## Mrpl1, Large ribosomal subunit protein uL1m in Rattus norvegicus

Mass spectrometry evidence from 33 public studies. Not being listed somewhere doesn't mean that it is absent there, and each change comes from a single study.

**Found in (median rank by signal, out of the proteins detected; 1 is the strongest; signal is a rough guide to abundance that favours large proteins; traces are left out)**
  INS-1 cells  no. 870 of 5000 (1 study)
  R28 cells  no. 890 of 4200 (1 study)
  left ventricle  no. 1300 of 5400 (1 study)
  right ventricle  no. 1300 of 5300 (1 study)
  cardiomyocytes  no. 1600 of 4700 (2 studies, 1400 to 1700)
  left atrium  no. 1800 of 5600 (1 study)
  right atrium  no. 1900 of 5700 (1 study)
  INS-1E cells  no. 2600 of 10000 (1 study)
  atrial cardiomyocytes  no. 2000 of 4400 (1 study)
  cultured neuronal cells  no. 2400 of 6300 (1 study)
  frontal cortex  no. 2500 of 6700 (1 study)
  heart  no. 2100 of 4500 (6 studies, 1300 to 2500)
  NR8383 cells  no. 2400 of 6000 (1 study)
  kidney tubules  no. 2400 of 5900 (1 study)
  kidney  no. 2800 of 7300 (3 studies, 2200 to 3300)
  heart left ventricle  no. 2100 of 3900 (1 study)
  skeletal muscle  no. 2000 of 3400 (1 study)
  testis  no. 2900 of 5600 (1 study)
  glomerulus  no. 3100 of 6200 (1 study)
  hippocampus  no. 3400 of 6400 (4 studies, 1800 to 5000)
  cerebellar white matter  no. 3000 of 4900 (1 study)
  bone marrow mesenchymal stromal cells  no. 3800 of 7300 (1 study)
  cortical neurons  no. 3000 of 4700 (1 study)
  liver  no. 2800 of 4100 (3 studies, 1500 to 3500)
  cerebellum molecular layer  no. 3200 of 5100 (1 study)
  spinal cord  no. 3900 of 6900 (2 studies, 3300 to 4600)
  neurointermediate lobe of pituitary  no. 4200 of 7800 (1 study)

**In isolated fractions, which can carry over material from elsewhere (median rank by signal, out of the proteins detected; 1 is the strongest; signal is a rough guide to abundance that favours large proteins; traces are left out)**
  INS-1E cells, membranes  no. 1200 of 9300 (1 study)
  frontal cortex, synaptosomes  no. 1700 of 6700 (1 study)
  liver, microsomes  no. 1600 of 5400 (1 study)

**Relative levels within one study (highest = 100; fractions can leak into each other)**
  right ventricle 100, left ventricle 98, left atrium 53, right atrium 49
  skeletal muscle 100, kidney 97, testis 64, lung 30
  fractions of INS-1E cells: membranes 100, whole 37, nucleus 28, cytoplasm 3

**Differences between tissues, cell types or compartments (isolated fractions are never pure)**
  Rattus norvegicus INS-1E cells; cytoplasm vs total lysate: 15× lower (n=3)
  Rattus norvegicus INS-1E cells; membrane fraction vs total lysate: 2.2× higher (n=3)
  heart tissue of rats; left atrium vs left ventricle: 1.7× lower (n=3)
  Rattus norvegicus; lung vs kidney: 3.4× lower (n=4)
  heart tissue of rats; right atrium vs right ventricle: 1.9× lower (n=3)